Title: Disco-interacting protein 2 homolog C (Dip2c), Rattus norvegicus

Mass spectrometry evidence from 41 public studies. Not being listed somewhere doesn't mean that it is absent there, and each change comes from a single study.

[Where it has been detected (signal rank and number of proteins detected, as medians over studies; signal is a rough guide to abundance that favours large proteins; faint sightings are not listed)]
* spinal cord | no. 770 of 6700 (2 studies, 760 to 790)
* frontal cortex | no. 1300 of 6700 (1 study)
* trigeminal ganglion | no. 1100 of 4800 (1 study)
* right ventricle | no. 1400 of 5300 (1 study)
* left ventricle | no. 1400 of 5400 (1 study)
* INS-1E cells | no. 2200 of 10000 (1 study)
* heart | no. 1500 of 4400 (7 studies, 860 to 2300)
* medial amygdala | no. 1500 of 4500 (1 study)
* cortical neurons | no. 1600 of 4700 (1 study)
* left atrium | no. 1800 of 5600 (1 study)
* oligodendrocyte precursor cells | no. 1400 of 3400 (1 study)
* right atrium | no. 2000 of 5700 (1 study)
* medial prefrontal cortex | no. 1800 of 4500 (1 study)
* heart left ventricle | no. 1500 of 3300 (4 studies, 600 to 1900)
* hippocampus | no. 1900 of 4800 (7 studies, 1000 to 3000)
* cerebral cortex | no. 1800 of 3900 (1 study)
* cerebellar white matter | no. 2100 of 4900 (1 study)
* cerebellum molecular layer | no. 2600 of 5100 (1 study)
* nucleus accumbens | no. 2900 of 5900 (2 studies, 1500 to 4300)
* cardiomyocytes | no. 3000 of 5500 (1 study)
* neurointermediate lobe of pituitary | no. 3600 of 7400 (2 studies, 3200 to 4000)
* prostate | no. 2700 of 3900 (1 study)
* NR8383 cells | no. 3500 of 6000 (1 study)
* kidney | no. 4100 of 7600 (2 studies, 3800 to 4500)
* bone marrow mesenchymal stromal cells | no. 4100 of 7300 (1 study)
* primitive heart tube | no. 4600 of 7100 (1 study)

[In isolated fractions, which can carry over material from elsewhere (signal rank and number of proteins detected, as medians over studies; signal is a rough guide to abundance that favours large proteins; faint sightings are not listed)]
* frontal cortex, synaptosomes | no. 1300 of 6700 (1 study)
* INS-1E cells, cytoplasm | no. 1400 of 6800 (1 study)
* INS-1E cells, nucleus | no. 2500 of 9300 (1 study)

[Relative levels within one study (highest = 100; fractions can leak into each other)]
* right ventricle 100, left ventricle 94, left atrium 59, right atrium 48
* fractions of INS-1E cells: cytoplasm 100, whole 54, nucleus 42, membranes 31

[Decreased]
* Tbx18 transduction vs GFP transduction — neonatal rat ventricular myocytes in culture — 1.7x (n=5)

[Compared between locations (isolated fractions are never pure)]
* membrane fraction vs total lysate — Rattus norvegicus INS-1E cells — 2.1x lower (n=3)
* left atrium vs left ventricle — heart tissue of rats — 1.5x lower (n=3)
* right atrium vs right ventricle — heart tissue of rats — 2x lower (n=3)

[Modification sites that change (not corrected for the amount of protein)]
* S119 phosphorylation (D3ZZB0): myocardial hypertrophy and fibrosis model vs control — rat cardiac cells in an in vitro model of myocardial hypertrophy and fibrosis — 2.8x lower (n=3)
* S119 phosphorylation (D3ZZB0): hyperosmotic stress vs untreated — differentiated rat L6 myotubes — 1.5x higher (n=3)